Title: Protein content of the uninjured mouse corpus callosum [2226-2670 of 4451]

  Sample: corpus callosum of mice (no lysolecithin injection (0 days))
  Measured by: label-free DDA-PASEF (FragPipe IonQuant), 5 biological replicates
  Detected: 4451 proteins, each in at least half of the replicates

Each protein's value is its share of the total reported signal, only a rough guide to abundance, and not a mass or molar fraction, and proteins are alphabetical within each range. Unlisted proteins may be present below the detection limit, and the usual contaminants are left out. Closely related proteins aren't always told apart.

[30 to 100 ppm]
  Alpha- and gamma-adaptin-binding protein p34 (Aagab)
  Alanyl-tRNA editing protein Aarsd1 (Aarsd1)
  Phospholipid-transporting ATPase ABCA3 (Abca3)
  Multidrug resistance-associated protein 1 (Abcc1)
  Alpha/beta hydrolase domain-containing protein 17B (Abhd17b)
  Actin-binding LIM protein 2 (Ablim2)
  Acyl-coenzyme A thioesterase 11 (Acot11)
  Lysophosphatidic acid phosphatase type 6 (Acp6)
  Acetyl-coenzyme A synthetase 2-like, mitochondrial (Acss1)
  Disintegrin and metalloproteinase domain-containing protein 9 (Adam9)
  Adenylate cyclase type 2 (Adcy2)
  Adhesion G protein-coupled receptor L1 (Adgrl1)
  Adhesion G protein-coupled receptor L3 (Adgrl3)
  ADP-ribosylhydrolase ARH3 (Adprs)
  Afadin (Afdn)
  Arf-GAP with GTPase, ANK repeat and PH domain-containing protein 1 (Agap1)
  RAC-gamma serine/threonine-protein kinase (Akt3)
  THO complex subunit 4 (Alyref)
  Ankyrin repeat and sterile alpha motif domain-containing protein 1B (Anks1b)
  Acidic leucine-rich nuclear phosphoprotein 32 family member E (Anp32e)
  AP-3 complex subunit mu-1 (Ap3m1)
  Amyloid-beta A4 precursor protein-binding family A member 1 (Apba1)
  Acylamino-acid-releasing enzyme (Apeh)
  Amyloid beta precursor like protein 1 (Aplp1)
  Amyloid beta precursor like protein 2 (Aplp2)
  MICOS complex subunit Mic27 (Apool)
  Serine/threonine-protein kinase A-Raf (Araf)
  ADP-ribosylation factor 2 (Arf2)
  Rho GTPase-activating protein 21 (Arhgap21)
  Rho GTPase-activating protein 25 (Arhgap25)
  Rho GDP-dissociation inhibitor 2 (Arhgdib)
  Rho guanine nucleotide exchange factor 10 (Arhgef10)
  E3 ubiquitin-protein ligase ARIH1 (Arih1)
  ADP-ribosylation factor-like protein 15 (Arl15)
  ADP-ribosylation factor-like protein 2 (Arl2)
  Actin-related protein 2/3 complex subunit 1B (Arpc1b)
  Arylsulfatase A (Arsa)
  Arf-GAP with SH3 domain, ANK repeat and PH domain-containing protein 2 (Asap2)
  Argininosuccinate lyase (Asl)
  Cysteine protease ATG4B (Atg4b)
  Autophagy protein 5 (Atg5)
  Probable phospholipid-transporting ATPase IIA (Atp9a)
  BRISC and BRCA1-A complex member 2 (Babam2)
  B-cell receptor-associated protein 29 (Bcap29)
  2-oxoisovalerate dehydrogenase subunit alpha, mitochondrial (Bckdha)
  Bridge-like lipid transfer protein family member 3B (Bltp3b)
  BolA-like protein 1 (Bola1)
  BolA-like protein 2 (Bola2)
  BLOC-1-related complex subunit 5 (Borcs5)
  Transcription factor BTF3 (Btf3)
  Mitotic checkpoint protein BUB3 (Bub3)
  eIF5-mimic protein 2 (Bzw1)
  Calmodulin-regulated spectrin-associated protein 2 (Camsap2)
  Calpain-1 catalytic subunit (Capn1)
  Calpain-5 (Capn5)
  F-actin-capping protein subunit alpha-1 (Capza1)
  Caveolae-associated protein 1 (Cavin1)
  Carbonyl reductase [NADPH] 3 (Cbr3)
  3-oxoacyl-[acyl-carrier-protein] reductase (Cbr4)
  Cystathionine beta-synthase (Cbs)
  Coiled-coil domain-containing protein 136 (Ccdc136)
  Coiled-coil domain-containing protein 22 (Ccdc22)
  PAT complex subunit CCDC47 (Ccdc47)
  Coiled-coil domain-containing protein 6 (Ccdc6)
  Girdin (Ccdc88a)
  Cyclin-Y (Ccny)
  Centriole, cilia and spindle-associated protein (Ccsap)
  Cadherin-2 (Cdh2)
  Cyclin-dependent kinase 18 (Cdk18)
  Cyclin-dependent kinase inhibitor 1B (Cdkn1b)
  Centrosomal protein of 170 kDa (Cep170)
  Choline/ethanolaminephosphotransferase 1 (Cept1)
  Ceramide synthase 2 (Cers2)
  Cilia- and flagella-associated protein 418 (Cfap418)
  Coiled-coil-helix-coiled-coil-helix domain-containing protein 2 (Chchd2)
  Secretogranin-1 (Chgb)
  Choline/ethanolamine kinase (Chkb)
  Rab proteins geranylgeranyltransferase component A 1 (Chm)
  Charged multivesicular body protein 3 (Chmp3)
  Anamorsin (Ciapin1)
  Cytoskeleton-associated protein 4 (Ckap4)
  H(+)/Cl(-) exchange transporter 3 (Clcn3)
  C-type lectin domain family 2 member L (Clec2l)
  Chloride intracellular channel protein 1 (Clic1)
  Clustered mitochondria protein homolog (Cluh)
  Citramalyl-CoA lyase, mitochondrial (Clybl)
  UMP-CMP kinase 2, mitochondrial (Cmpk2)
  Cytochrome c oxidase assembly factor 3 homolog, mitochondrial (Coa3)
  COP9 signalosome complex subunit 7b (Cops7b)
  Coatomer subunit zeta-1 (Copz1)
  Coronin-2B (Coro2b)
  Cytochrome c oxidase copper chaperone (Cox17)
  Carnitine O-palmitoyltransferase 1, liver isoform (Cpt1a)
  Carnitine O-acetyltransferase (Crat)
  Protein cereblon (Crbn)
  Lambda-crystallin homolog (Cryl1)
  Casein kinase II subunit alpha' (Csnk2a2)
  Casein kinase II subunit beta (Csnk2b)
  Catenin delta-1 (Ctnnd1)
  Lysosomal protective protein (Ctsa)
  Cullin-4B (Cul4b)
  DDB1- and CUL4-associated factor 8 (Dcaf8)
  Serine/threonine-protein kinase DCLK2 (Dclk2)
  m7GpppX diphosphatase (Dcps)
  DENN domain-containing protein 10 (Dennd10)
  ATP-dependent RNA helicase DHX15 (Dhx15)
  GTP-binding protein Di-Ras1 (Diras1)
  Dickkopf-related protein 3 (Dkk3)
  DmX-like protein 1 (Dmxl1)
  DnaJ homolog subfamily B member 1 (Dnajb1)
  DnaJ homolog subfamily B member 2 (Dnajb2)
  DnaJ homolog subfamily B member 4 (Dnajb4)
  DnaJ homolog subfamily C member 7 (Dnajc7)
  Double C2-like domain-containing protein alpha (Doc2a)
  Dedicator of cytokinesis protein 5 (Dock5)
  Protein dpy-30 homolog (Dpy30)
  Double zinc ribbon and ankyrin repeat-containing protein 1 (Dzank1)
  Ethylmalonyl-CoA decarboxylase (Echdc1)
  Evolutionarily conserved signaling intermediate in Toll pathway, mitochondrial (Ecsit)
  Elongation factor-like GTPase 1 (Efl1)
  Ephrin-B1 (Efnb1)
  Eukaryotic translation initiation factor 2A (Eif2a)
  Eukaryotic translation initiation factor 3 subunit F (Eif3f)
  Eukaryotic translation initiation factor 3 subunit K (Eif3k)
  Eukaryotic initiation factor 4A-III (Eif4a3)
  Engulfment and cell motility protein 1 (Elmo1)
  Engulfment and cell motility protein 2 (Elmo2)
  Elongator complex protein 4 (Elp4)
  ER membrane protein complex subunit 2 (Emc2)
  ER membrane protein complex subunit 8 (Emc8)
  Emerin (Emd)
  Protein enabled homolog (Enah)
  Autotaxin (Enpp2)
  Ectonucleoside triphosphate diphosphohydrolase 2 (Entpd2)
  Ephrin type-B receptor 2 (Ephb2)
  Epoxide hydrolase 1 (Ephx1)
  Endoplasmic reticulum metallopeptidase 1 (Ermp1)
  ERO1-like protein alpha (Ero1a)
  Persulfide dioxygenase ETHE1, mitochondrial (Ethe1)
  Exocyst complex component 1 (Exoc1)
  Exocyst complex component 2 (Exoc2)
  Exocyst complex component 6 (Exoc6)
  Exocyst complex component 8 (Exoc8)
  Tissue factor (F3)
  Oxaloacetate tautomerase FAHD1, mitochondrial (Fahd1)
  Protein FAM131B (Fam131b)
  Soluble lamin-associated protein of 75 kDa (Fam169a)
  Protein FAM171A2 (Fam171a2)
  Protein FAM210A (Fam210a)
  Protein FAM234A (Fam234a)
  Protein FAM98B (Fam98b)
  Phenylalanine--tRNA ligase alpha subunit (Farsa)
  Phenylalanine--tRNA ligase beta subunit (Farsb)
  Tyrosine-protein kinase Fer (Fer)
  Fasciculation and elongation protein zeta-1 (Fez1)
  Four and a half LIM domains protein 2 (Fhl2)
  FAD synthase (Flad1)
  Filamin-B (Flnb)
  Flotillin-2 (Flot2)
  FERM domain-containing protein 8 (Frmd8)
  DOMON domain-containing protein FRRS1L (Frrs1l)
  FSD1-like protein (Fsd1l)
  Far upstream element-binding protein 1 (Fubp1)
  FUN14 domain-containing protein 1 (Fundc1)
  FUN14 domain-containing protein 2 (Fundc2)
  Tyrosine-protein kinase Fyn (Fyn)
  Ras GTPase-activating protein-binding protein 1 (G3bp1)
  GRB2-associated-binding protein 1 (Gab1)
  Gamma-aminobutyric acid receptor-associated protein-like 1 (Gabarapl1)
  2-amino-3-ketobutyrate coenzyme A ligase, mitochondrial (Gcat)
  Stalled ribosome sensor GCN1 (Gcn1)
  Golgi to ER traffic protein 4 homolog (Get4)
  GDP-L-fucose synthase (Gfus)
  ADP-ribosylation factor-binding protein GGA1 (Gga1)
  ADP-ribosylation factor-binding protein GGA3 (Gga3)
  Geranylgeranyl pyrophosphate synthase (Ggps1)
  Glucose-induced degradation protein 8 homolog (Gid8)
  PDZ domain-containing protein GIPC1 (Gipc1)
  Gap junction alpha-1 protein (Gja1)
  Golgi apparatus protein 1 (Glg1)
  Mannose-1-phosphate guanylyltransferase regulatory subunit alpha (Gmppa)
  Guanine nucleotide-binding protein G(olf) subunit alpha (Gnal)
  Glucosamine-6-phosphate deaminase 2 (Gnpda2)
  G-protein-signaling modulator 1 (Gpsm1)
  Protein C10 (Grcc10)
  Progranulin (Grn)
  General transcription factor II-I (Gtf2i)
  GTP-binding protein 1 (Gtpbp1)
  Intracellular hyaluronan-binding protein 4 (Habp4)
  Holocytochrome c-type synthase (Hccs)
  Histone deacetylase 2 (Hdac2)
  Protein deacetylase HDAC6 (Hdac6)
  E3 ubiquitin-protein ligase HECTD1 (Hectd1)
  Probable E3 ubiquitin-protein ligase HERC4 (Herc4)
  Protein HID1 (Hid1)
  Huntingtin-interacting protein 1 (Hip1)
  Histamine N-methyltransferase (Hnmt)
  Heterogeneous nuclear ribonucleoprotein D-like (Hnrnpdl)
  Heterogeneous nuclear ribonucleoprotein U-like protein 1 (Hnrnpul1)
  Protein Hook homolog 3 (Hook3)
  Hyccin 2 (Hycc2)
  Insulin-degrading enzyme (Ide)
  Isopentenyl-diphosphate Delta-isomerase 1 (Idi1)
  Intraflagellar transport protein 22 homolog (Ift22)
  Insulin receptor substrate 2 (Irs2)
  IST1 homolog (Ist1)
  Integrin alpha-7 (Itga7)
  Katanin p60 ATPase-containing subunit A-like 1 (Katnal1)
  Katanin p80 WD40 repeat-containing subunit B1 (Katnb1)
  Voltage-gated potassium channel KCNC2 (Kcnc2)
  A-type voltage-gated potassium channel KCND2 (Kcnd2)
  Kv channel-interacting protein 4 (Kcnip4)
  ATP-sensitive inward rectifier potassium channel 10 (Kcnj10)
  KIF-binding protein (Kifbp)
  Importin subunit alpha-3 (Kpna4)
  L-2-hydroxyglutarate dehydrogenase, mitochondrial (L2hgdh)
  Endoribonuclease LACTB2 (Lactb2)
  Legumain (Lgmn)
  DNA ligase 3 (Lig3)
  Protein lin-7 homolog B (Lin7b)
  Lamin-B1 (Lmnb1)
  Volume-regulated anion channel subunit LRRC8A (Lrrc8a)
  Volume-regulated anion channel subunit LRRC8B (Lrrc8b)
  E3 ubiquitin-protein ligase LRSAM1 (Lrsam1)
  Protein LSM14 homolog A (Lsm14a)
  Alpha-mannosidase 2C1 (Man2c1)
  Dual specificity mitogen-activated protein kinase kinase 6 (Map2k6)
  Methionine--tRNA ligase, cytoplasmic (Mars1)
  Megakaryocyte-associated tyrosine-protein kinase (Matk)
  Membrane-bound acylglycerophosphatidylinositol O-acyltransferase MBOAT7 (Mboat7)
  Magnesium-dependent phosphatase 1 (Mdp1)
  NAD-dependent malic enzyme, mitochondrial (Me2)
  Protein MEMO1 (Memo1)
  LRP chaperone MESD (Mesd)
  [F-actin]-monooxygenase MICAL3 (Mical3)
  Ubiquitin carboxyl-terminal hydrolase MINDY-2 (Mindy2)
  Myeloid leukemia factor 2 (Mlf2)
  ER membrane protein complex subunit 5 (Mmgt1)
  Methylmalonyl-CoA mutase, mitochondrial (Mmut)
  Protein MON2 homolog (Mon2)
  Large ribosomal subunit protein bL12m (Mrpl12)
  Ribosome-recycling factor, mitochondrial (Mrrf)
  RNA-binding protein Musashi homolog 2 (Msi2)
  Mitochondrial peptide methionine sulfoxide reductase (Msra)
  Protein LYRIC (Mtdh)
  Mitochondrial fission regulator 1-like (Mtfr1l)
  Phosphatidylinositol-3,5-bisphosphate 3-phosphatase MTMR2 (Mtmr2)
  Serine/threonine-protein kinase mTOR (Mtor)
  Myeloid-associated differentiation marker (Myadm)
  Myeloid-derived growth factor (Mydgf)
  MYG1 exonuclease (Myg1)
  Unconventional myosin-VI (Myo6)
  N-acetylneuraminate-9-phosphate synthase (Nans)
  Nucleosome assembly protein 1-like 5 (Nap1l5)
  Probable N-acetyltransferase 14 (Nat14)
  Nuclear distribution protein nudE-like 1 (Ndel1)
  N-terminal EF-hand calcium-binding protein 1 (Necab1)
  Neuronal growth regulator 1 (Negr1)
  Protein NipSnap homolog 3B (Nipsnap3b)
  Omega-amidase NIT2 (Nit2)
  Glycylpeptide N-tetradecanoyltransferase 2 (Nmt2)
  BOS complex subunit NOMO1 (Nomo1)
  GTPase NRas (Nras)
  Nucleobindin-1 (Nucb1)
  NudC domain-containing protein 3 (Nudcd3)
  Cleavage and polyadenylation specificity factor subunit 5 (Nudt21)
  Diphosphoinositol polyphosphate phosphohydrolase 2 (Nudt4)
  Optic atrophy 3 protein homolog (Opa3)
  Oxysterol-binding protein-related protein 10 (Osbpl10)
  Oxysterol-binding protein-related protein 8 (Osbpl8)
  Protein OSCP1 (Oscp1)
  Bifunctional 3'-phosphoadenosine 5'-phosphosulfate synthase 1 (Papss1)
  Protocadherin gamma-A4 (Pcdhga4)
  Choline-phosphate cytidylyltransferase A (Pcyt1a)
  Programmed cell death protein 10 (Pdcd10)
  2',5'-phosphodiesterase 12 (Pde12)
  3',5'-cyclic-AMP phosphodiesterase 4D (Pde4d)
  [Pyruvate dehydrogenase (acetyl-transferring)] kinase isozyme 3, mitochondrial (Pdk3)
  PDZ and LIM domain protein 5 (Pdlim5)
  Peroxisomal membrane protein PEX14 (Pex14)
  Prefoldin subunit 1 (Pfdn1)
  Phosphoacetylglucosamine mutase (Pgm3)
  Phosphorylase b kinase regulatory subunit alpha, skeletal muscle isoform (Phka1)
  Pleckstrin homology-like domain family B member 1 (Phldb1)
  GPI-anchor transamidase component PIGS (Pigs)
  Phospholipase A and acyltransferase 3 (Plaat3)
  PI-PLC X domain-containing protein 3 (Plcxd3)
  Polyisoprenoid diphosphate/phosphate phosphohydrolase PLPP6 (Plpp6)
  Phospholipid phosphatase-related protein type 3 (Plppr3)
  Plexin-A2 (Plxna2)
  Plexin-B1 (Plxnb1)
  Phosphomannomutase 2 (Pmm2)
  Mitochondrial-processing peptidase subunit alpha (Pmpca)
  Mitochondrial-processing peptidase subunit beta (Pmpcb)
  Pyridoxine-5'-phosphate oxidase (Pnpo)
  Serine/threonine-protein phosphatase 2A 55 kDa regulatory subunit B delta isoform (Ppp2r2d)
  Serine/threonine-protein phosphatase 6 catalytic subunit (Ppp6c)
  Serine/threonine-protein phosphatase 6 regulatory subunit 3 (Ppp6r3)
  Protein phosphatase PTC7 homolog (Pptc7)
  5'-AMP-activated protein kinase subunit gamma-2 (Prkag2)
  Protein arginine N-methyltransferase 5 (Prmt5)
  Proline dehydrogenase 1, mitochondrial (Prodh)
  Pre-mRNA-processing-splicing factor 8 (Prpf8)
  Protein PRRC2C (Prrc2c)
  Protein prune homolog 2 (Prune2)
  Presenilin-1 (Psen1)
  Protein tyrosine phosphatase type IVA 1 (Ptp4a1)
  Tyrosine-protein phosphatase non-receptor type 5 (Ptpn5)
  Receptor-type tyrosine-protein phosphatase N2 (Ptprn2)
  Glutamine--tRNA ligase (Qars1)
  Ras-related protein Rab-12 (Rab12)
  Ras-related protein Rab-33B (Rab33b)
  Ras-related protein Rab-39B (Rab39b)
  Ras-related protein Rab-9A (Rab9a)
  Ras-related protein Rab-9B (Rab9b)
  Rab5 GDP/GTP exchange factor (Rabgef1)
  Rab-like protein 6 (Rabl6)
  Ras-related C3 botulinum toxin substrate 3 (Rac3)
  Ran-binding protein 9 (Ranbp9)
  Ras-specific guanine nucleotide-releasing factor 2 (Rasgrf2)
  RNA-binding protein 39 (Rbm39)
  Calcipressin-1 (Rcan1)
  Regulator of chromosome condensation (Rcc1)
  RalBP1-associated Eps domain-containing protein 2 (Reps2)
  Protein RER1 (Rer1)
  Reticulophagy regulator 2 (Retreg2)
  Regulator of G-protein signaling 14 (Rgs14)
  Regulating synaptic membrane exocytosis protein 3 (Rims3)
  Large ribosomal subunit protein eL19 (Rpl19)
  Large ribosomal subunit protein eL22 (Rpl22)
  Large ribosomal subunit protein uL23 (Rpl23a)
  Large ribosomal subunit protein eL24 (Rpl24)
  Small ribosomal subunit protein eS4 (Rps4x)
  Regulatory-associated protein of mTOR (Rptor)
  Ras-related GTP-binding protein A (Rraga)
  Rhotekin (Rtkn)
  Protein S100-A16 (S100a16)
  Spliceosome associated factor 3, U4/U6 recycling protein (Sart3)
  Lysosome membrane protein 2 (Scarb2)
  Stearoyl-CoA desaturase 2 (Scd2)
  Sodium channel protein type 1 subunit alpha (Scn1a)
  Sodium channel protein type 3 subunit alpha (Scn3a)
  Syntenin-1 (Sdcbp)
  Epimerase family protein SDR39U1 (Sdr39u1)
  Protein transport protein Sec61 subunit alpha isoform 1 (Sec61a1)
  Protein sel-1 homolog 1 (Sel1l)
  Thioredoxin reductase-like selenoprotein T (Selenot)
  Semaphorin-7A (Sema7a)
  Selenide, water dikinase 1 (Sephs1)
  Alpha-1-antitrypsin 1-3 (Serpina1c)
  Alpha-1-antitrypsin 1-5 (Serpina1e)
  Serpin H1 (Serpinh1)
  Sphingosine-1-phosphate lyase 1 (Sgpl1)
  Small G protein signaling modulator 1 (Sgsm1)
  SH3 domain-binding glutamic acid-rich-like protein 2 (Sh3bgrl2)
  Endophilin-A3 (Sh3gl3)
  SHC-transforming protein 3 (Shc3)
  Protein shisa-7 (Shisa7)
  NAD-dependent protein deacylase sirtuin-5, mitochondrial (Sirt5)
  Vesicular glutamate transporter 2 (Slc17a6)
  Mitochondrial dicarboxylate carrier (Slc25a10)
  Mitochondrial carnitine/acylcarnitine carrier protein (Slc25a20)
  Mitochondrial nicotinamide adenine dinucleotide transporter SLC25A51 (Slc25a51)
  Proton myo-inositol cotransporter (Slc2a13)
  Proton-coupled zinc antiporter SLC30A1 (Slc30a1)
  Zinc transporter ZIP10 (Slc39a10)
  Solute carrier family 7 member 14 (Slc7a14)
  Sodium/hydrogen exchanger 7 (Slc9a7)
  SRA stem-loop-interacting RNA-binding protein, mitochondrial (Slirp)
  Small acidic protein (Smap)
  Sphingomyelin phosphodiesterase 3 (Smpd3)
  SNARE-associated protein Snapin (Snapin)
  Vacuolar-sorting protein SNF8 (Snf8)
  U1 small nuclear ribonucleoprotein 70 kDa (Snrnp70)
  U1 small nuclear ribonucleoprotein C (Snrpc)
  Small nuclear ribonucleoprotein Sm D1 (Snrpd1)
  Small nuclear ribonucleoprotein E (Snrpe)
  Sorting nexin-30 (Snx30)
  Spastin (Spast)
  Signal peptidase complex subunit 2 (Spcs2)
  Spectrin beta chain, erythrocytic (Sptb)
  Sulfide:quinone oxidoreductase, mitochondrial (Sqor)
  Steroid receptor RNA activator 1 (Sra1)
  Serine/arginine repetitive matrix protein 2 (Srrm2)
  AMSH-like protease (Stambpl1)
  Syntaxin-6 (Stx6)
  Transcription elongation factor SPT5 (Supt5h)
  Surfeit locus protein 4 (Surf4)
  Small VCP/p97-interacting protein (Svip)
  Synapse-associated protein 1 (Syap1)
  Synaptopodin (Synpo)
  Threonine--tRNA ligase 2, cytoplasmic (Tars3)
  Tubulin-specific chaperone C (Tbcc)
  Tubulin-specific chaperone E (Tbce)
  Transferrin receptor protein 1 (Tfrc)
  Nucleolysin TIAR (Tial1)
  Rho guanine nucleotide exchange factor TIAM2 (Tiam2)
  Triokinase/FMN cyclase (Tkfc)
  Protein TMED8 (Tmed8)
  Transmembrane protein 11, mitochondrial (Tmem11)
  Transmembrane protein 256 (Tmem256)
  Transportin-1 (Tnpo1)
  Trafficking protein particle complex subunit 11 (Trappc11)
  Trafficking protein particle complex subunit 5 (Trappc5)
  Tetraspanin-14 (Tspan14)
  Tetraspanin-9 (Tspan9)
  Testis-specific Y-encoded-like protein 4 (Tspyl4)
  Tau-tubulin kinase 1 (Ttbk1)
  Tetratricopeptide repeat protein 7B (Ttc7b)
  Tubulin--tyrosine ligase-like protein 12 (Ttll12)
  Tubulin alpha-8 chain (Tuba8)
  Tubulin beta-1 chain (Tubb1)
  Tumor suppressor candidate 2 (Tusc2)
  Thioredoxin domain-containing protein 9 (Txndc9)
  Splicing factor U2AF 65 kDa subunit (U2af2)
  Ubiquitin-associated protein 2-like (Ubap2l)
  Ubiquitin-conjugating enzyme E2 H (Ube2h)
  Ubiquitin conjugation factor E4 A (Ube4a)
  Ubiquitin-like protein 3 (Ubl3)
  E3 ubiquitin-protein ligase UBR2 (Ubr2)
  UBX domain-containing protein 4 (Ubxn4)
  Ubiquitin-fold modifier-conjugating enzyme 1 (Ufc1)
  Protein unc-13 homolog A (Unc13a)
  Regulator of nonsense transcripts 1 (Upf1)
  Uroporphyrinogen-III synthase (Uros)
  Ubiquitin carboxyl-terminal hydrolase 11 (Usp11)
  Ubiquitin carboxyl-terminal hydrolase 46 (Usp46)
  Vesicle-associated membrane protein 1 (Vamp1)
  Vitamin K epoxide reductase complex subunit 1-like protein 1 (Vkorc1l1)
  Vacuolar ATPase assembly integral membrane protein Vma21 (Vma21)
  Vacuole membrane protein 1 (Vmp1)
  Intermembrane lipid transfer protein VPS13C (Vps13c)
  Vacuolar protein-sorting-associated protein 25 (Vps25)
  Vacuolar protein sorting-associated protein 33B (Vps33b)
  Vacuolar protein sorting-associated protein 52 homolog (Vps52)
  Vacuolar protein sorting-associated protein 53 homolog (Vps53)
  WD repeat-containing protein 13 (Wdr13)
  WD repeat-containing protein 41 (Wdr41)
  Methylosome protein WDR77 (Wdr77)
  WD repeat-containing protein 82 (Wdr82)
  Wolframin (Wfs1)
  Y-box-binding protein 1 (Ybx1)
  YTH domain-containing family protein 1 (Ythdf1)
  CAAX prenyl protease 1 homolog (Zmpste24)
  Zyxin (Zyx)